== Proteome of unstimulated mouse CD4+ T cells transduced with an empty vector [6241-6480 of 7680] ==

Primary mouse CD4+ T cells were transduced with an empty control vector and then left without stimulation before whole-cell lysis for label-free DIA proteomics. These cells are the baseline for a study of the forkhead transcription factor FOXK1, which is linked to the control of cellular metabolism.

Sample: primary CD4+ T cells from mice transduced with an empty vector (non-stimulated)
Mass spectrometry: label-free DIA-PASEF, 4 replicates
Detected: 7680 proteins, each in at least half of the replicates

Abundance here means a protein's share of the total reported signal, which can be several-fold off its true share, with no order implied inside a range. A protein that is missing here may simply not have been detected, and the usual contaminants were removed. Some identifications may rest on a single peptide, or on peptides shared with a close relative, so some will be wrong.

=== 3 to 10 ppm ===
gene,protein_name
1110065P20Rik,RIKEN cDNA 1110065P20 gene
9930111J21Rik2,RIKEN cDNA 9930111J21 gene 2
Abhd14b,Abhydrolase domain containing 14b
Acbd5,Acyl-CoA-binding domain-containing protein 5
Acsl1,Long-chain-fatty-acid--CoA ligase 1
Acsl6,Long-chain-fatty-acid--CoA ligase 6
Afg2b,ATPase family gene 2 protein homolog B
Aida,"Axin interactor, dorsalization-associated protein"
Ak1,Adenylate kinase isoenzyme 1
Alg1,Chitobiosyldiphosphodolichol beta-mannosyltransferase
Alg11,"GDP-Man:Man(3)GlcNAc(2)-PP-Dol alpha-1,2-mannosyltransferase"
Ankrd54,Ankyrin repeat domain-containing protein 54
Ap4m1,AP-4 complex subunit mu-1
Arfgap3,ADP-ribosylation factor GTPase-activating protein 3
Arl6,ADP-ribosylation factor-like protein 6
Arxes1/Arxes2,Adipocyte-related X-chromosome expressed sequence 1
B3glct,"Beta-1,3-glucosyltransferase"
Bbc3,Bcl-2-binding component 3
Bend3,BEN domain-containing protein 3
Casp8ap2,CASP8-associated protein 2
Ccnd3,G1/S-specific cyclin-D3
Ccp110,Centriolar coiled-coil protein of 110 kDa
Cd69,Early activation antigen CD69
Cd81,CD81 antigen
Cdc37l1,Hsp90 co-chaperone Cdc37-like 1
Cdkn2c,Cyclin-dependent kinase 4 inhibitor C
Cep68,Centrosomal protein of 68 kDa
Cfap410,Cilia- and flagella-associated protein 410
Chtf8,Chromosome transmission fidelity protein 8 homolog
Cnep1r1,Nuclear envelope phosphatase-regulatory subunit 1
Cobll1,Cobl-like 1
Col6a1,Collagen alpha-1(VI) chain
Cox11,"Cytochrome c oxidase assembly protein COX11, mitochondrial"
Cyth2,Cytohesin-2
Dag1,Dystroglycan 1
Dennd4a,DENN/MADD domain containing 4A
Dgkd,Diacylglycerol kinase delta
Dhrs11,Dehydrogenase/reductase SDR family member 11
Dhrsx,Polyprenol dehydrogenase
Dnaja4,DnaJ homolog subfamily A member 4
Dock9,Dedicator of cytokinesis 9
Dpp7,Dipeptidyl peptidase 2
Dpy30,Protein dpy-30 homolog
Dtl,Denticleless protein homolog
Dus4l,tRNA-dihydrouridine(20a/20b) synthase [NAD(P)+]-like
Dxo,Decapping nuclease
E2f2,Transcription factor E2F2
E2f8,Transcription factor E2F8
Eapp,E2F-associated phosphoprotein
Eef1akmt4,EEF1A lysine methyltransferase 4
Egr2,E3 SUMO-protein ligase EGR2
Elmod2,ELMO domain-containing protein 2
Eme1,Structure-specific endonuclease subunit EME1
Entpd6,Ectonucleoside triphosphate diphosphohydrolase 6
Eogt,EGF domain-specific O-linked N-acetylglucosamine transferase
Fam104a,"Family with sequence similarity 104, member A"
Fam118a,Protein FAM118A
Fam193a,"Family with sequence homology 193, member A"
Fam234a,Protein FAM234A
Fbxl18,F-box and leucine-rich repeat protein 18
Fgr,Tyrosine-protein kinase Fgr
Fignl1,Fidgetin-like protein 1
Filip1l,Filamin A interacting protein 1-like
Flcn,Folliculin
Fundc1,FUN14 domain-containing protein 1
Fut8,"Alpha-(1,6)-fucosyltransferase"
Fyco1,FYVE and coiled-coil domain-containing protein 1
Ggta1,"N-acetyllactosaminide alpha-1,3-galactosyltransferase"
Glrx2,"Glutaredoxin-2, mitochondrial"
Gm45837,Phosphodiesterase
Gnaq,Guanine nucleotide-binding protein G(q) subunit alpha
Gnptab,N-acetylglucosamine-1-phosphotransferase subunits alpha/beta
Golim4,Golgi integral membrane protein 4
Gpat4,Glycerol-3-phosphate acyltransferase 4
Gpbp1l1,Vasculin-like protein 1
Grn,Progranulin
Gtpbp3,"5-taurinomethyluridine-[tRNA] synthase subunit GTPB3, mitochondrial"
H13,Histocompatibility 13
Haao,"3-hydroxyanthranilate 3,4-dioxygenase"
Hal,Histidine ammonia-lyase
Herc2,E3 ubiquitin-protein ligase HERC2
Herc6,E3 ISG15--protein ligase Herc6
Hmbox1,Homeobox-containing protein 1
Hspg2,Perlecan (heparan sulfate proteoglycan 2)
Ice2,Little elongation complex subunit 2
Ifi206,Interferon activated gene 206
Ifrd1,Interferon-related developmental regulator 1
Ikzf4,Zinc finger protein Eos
Ikzf5,Zinc finger protein Pegasus
Ing2,Inhibitor of growth protein 2
Ing3,Inhibitor of growth protein 3
Ints6l,Integrator complex subunit 6-like
Iqsec1,IQ motif and SEC7 domain-containing protein 1
Jak2,Tyrosine-protein kinase JAK2
Jaml,Junctional adhesion molecule-like
Kat14,Cysteine-rich protein 2-binding protein
Kat2b,Histone acetyltransferase KAT2B
Kmt2c,Histone-lysine N-methyltransferase 2C
Knl1,Outer kinetochore KNL1 complex subunit KNL1
Larp1b,"La ribonucleoprotein domain family, member 1B"
Lin37,Protein lin-37 homolog
Lin9,Protein lin-9 homolog
Lipt1,"Lipoyl amidotransferase LIPT1, mitochondrial"
Lmtk2,Serine/threonine-protein kinase LMTK2
Lsm5,U6 snRNA-associated Sm-like protein LSm5
Ly6c1,Lymphocyte antigen 6C1
Lyset,Lysosomal enzyme trafficking factor
Lysmd2,"LysM, putative peptidoglycan-binding, domain containing 2"
Lztr1,Leucine-zipper-like transcriptional regulator 1
Maoa,Amine oxidase [flavin-containing] A
Mapk7,Mitogen-activated protein kinase 7
Mblac2,Acyl-coenzyme A thioesterase MBLAC2
Med11,Mediator of RNA polymerase II transcription subunit 11
Med26,Mediator of RNA polymerase II transcription subunit 26
Med7,Mediator of RNA polymerase II transcription subunit 7
Megf10,Multiple epidermal growth factor-like domains protein 10
Mief1,Mitochondrial dynamics protein MID51
Mier3,Mesoderm induction early response protein 3
Mknk1,MAP kinase-interacting serine/threonine kinase 1
Mmgt2,Membrane magnesium transporter 2
Mnd1,Meiotic nuclear division protein 1 homolog
Mrnip,MRN complex-interacting protein
Mterf2,"Transcription termination factor 2, mitochondrial"
Mtg2,Mitochondrial ribosome associated GTPase 2
Mtrr,Methionine synthase reductase
Mtss1,Protein MTSS 1
N4bp1,NEDD4-binding protein 1
Napsa,Napsin-A
Nccrp1,F-box only protein 50
Ncf4,Neutrophil cytosol factor 4
Nckipsd,NCK-interacting protein with SH3 domain
Ncs1,Neuronal calcium sensor 1
Neu3,Sialidase-3
Nfya,Nuclear transcription factor Y subunit alpha
Nr2c1,Nuclear receptor subfamily 2 group C member 1
Nt5dc2,5'-nucleotidase domain containing 2
Nucb2,Nucleobindin-2
Nxpe3,"Family with sequence similarity 55, member C"
Ofd1,Centriole and centriolar satellite protein OFD1
Pbx2,Pre-B-cell leukemia transcription factor 2
Pex10,Peroxisome biogenesis factor 10
Pex12,Peroxisome assembly protein 12
Pex26,Peroxisome assembly protein 26
Phlda3,Pleckstrin homology-like domain family A member 3
Pias2,E3 SUMO-protein ligase PIAS2
Pigo,"GPI ethanolamine phosphate transferase 3, catalytic subunit"
Pik3r2,Phosphatidylinositol 3-kinase regulatory subunit beta
Plcg2,"1-phosphatidylinositol 4,5-bisphosphate phosphodiesterase gamma-2"
Ppfibp1,Liprin-beta-1
Ppic,Peptidyl-prolyl cis-trans isomerase C
Prelid1,"PRELI domain-containing protein 1, mitochondrial"
Prkra,Interferon-inducible double-stranded RNA-dependent protein kinase activator A
Psen2,Presenilin-2
Ptbp2,Polypyrimidine tract-binding protein 2
Ptprs,Receptor-type tyrosine-protein phosphatase S
Ptrhd1,Putative peptidyl-tRNA hydrolase PTRHD1
Pycr1,"Pyrroline-5-carboxylate reductase 1, mitochondrial"
Rab32,Ras-related protein Rab-32
Rab5if,GEL complex subunit OPTI
Rasa4,Ras GTPase-activating protein 4
Rbl2,Retinoblastoma-like protein 2
Rc3h1,Roquin-1
Rce1,CAAX prenyl protease 2
Rcn3,Reticulocalbin-3
Rdh13,Retinol dehydrogenase 13
Rnf5,E3 ubiquitin-protein ligase RNF5
S1pr1,Sphingosine 1-phosphate receptor 1
S1pr4,Sphingosine 1-phosphate receptor 4
Scamp1,Secretory carrier-associated membrane protein 1
Sdcbp2,Syntenin-2
Selenow,Selenoprotein W
Septin10,Septin-10
Serinc1,Serine incorporator 1
Shfl,Shiftless antiviral inhibitor of ribosomal frameshifting protein homolog
Shprh,E3 ubiquitin-protein ligase SHPRH
Sirt4,"NAD-dependent protein lipoamidase sirtuin-4, mitochondrial"
Slc11a2,Natural resistance-associated macrophage protein 2
Slc35b1,Solute carrier family 35 member B1
Slc35b3,Adenosine 3'-phospho 5'-phosphosulfate transporter 2
Slc39a11,Zinc transporter ZIP11
Slc39a14,Metal cation symporter ZIP14
Slc7a6,Y+L amino acid transporter 2
Smad1,Mothers against decapentaplegic homolog 1
Smyd4,Protein-lysine N-methyltransferase SMYD4
Spryd7,SPRY domain-containing protein 7
Ssbp4,Single stranded DNA binding protein 4
Stard5,StAR-related lipid transfer protein 5
Sumf1,Formylglycine-generating enzyme
Sytl2,Synaptotagmin-like protein 2
Tab2,TGF-beta-activated kinase 1 and MAP3K7-binding protein 2
Tada3,Transcriptional adapter 3
Tagln3,Transgelin-3
Tank,TRAF family member-associated NF-kappa-B activator
Tcf12,Transcription factor 12
Tep1,Telomerase protein component 1
Tepsin,AP-4 complex accessory subunit Tepsin
Tespa1,Protein TESPA1
Tet3,Methylcytosine dioxygenase TET3
Tgoln1,Trans-Golgi network integral membrane protein 1
Tha1,L-threonine aldolase
Thtpa,Thiamine-triphosphatase
Tjap1,Tight junction-associated protein 1
Tmem181a,Transmembrane protein 181A
Tmem208,Transmembrane protein 208
Tmem223,Transmembrane protein 223
Tmem245,Transmembrane protein 245
Tmem258,Dolichyl-diphosphooligosaccharide--protein glycosyltransferase subunit TMEM258
Tmem94,Transmembrane protein 94
Tnip2,TNFAIP3-interacting protein 2
Tor2a,Torsin-2A
Traf3,TNF receptor-associated factor 3
Traf7,E3 ubiquitin-protein ligase TRAF7
Trbv13-3,"T cell receptor beta, variable 13-3"
Trim41,E3 ubiquitin-protein ligase TRIM41
Trim59,Tripartite motif-containing protein 59
Trmt44,Probable tRNA (uracil-O(2)-)-methyltransferase
Trnau1ap,tRNA selenocysteine 1-associated protein 1
Tsc22d2,TSC22 domain family protein 2
Ubap1,Ubiquitin-associated protein 1
Ube2j2,Ubiquitin-conjugating enzyme E2 J2
Ubr3,E3 ubiquitin-protein ligase UBR3
Ubxn8,UBX domain-containing protein 8
Ulbp1,UL16 binding protein 1
Ung,Uracil-DNA glycosylase
Uvssa,UV-stimulated scaffold protein A
Vezt,Vezatin
Vps8,Vacuolar protein sorting-associated protein 8 homolog
Wdr20,WD repeat domain 20
Wdr7,WD repeat-containing protein 7
Wwox,WW domain-containing oxidoreductase
Yaf2,YY1-associated factor 2
Yipf1,Protein YIPF1
Zbtb9,Zinc finger and BTB domain-containing protein 9
Zeb1,Zinc finger E-box-binding homeobox 1
Zfand5,AN1-type zinc finger protein 5
Zhx1,Zinc fingers and homeoboxes protein 1
Zhx2,Zinc fingers and homeoboxes protein 2
Zkscan3,Zinc finger protein with KRAB and SCAN domains 3
Znhit2,Zinc finger HIT domain-containing protein 2
Zswim8,Zinc finger SWIM domain-containing protein 8